**nucleolin (XP_017269029.1) in Kryptolebias marmoratus**

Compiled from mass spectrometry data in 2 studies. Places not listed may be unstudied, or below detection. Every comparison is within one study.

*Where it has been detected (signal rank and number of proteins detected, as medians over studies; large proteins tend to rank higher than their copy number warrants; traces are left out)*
• forebrain | no. 96 of 1200 (1 study)
• liver | no. 99 of 800 (1 study)
• brain | no. 160 of 810 (1 study)
• gonad | no. 170 of 370 (1 study)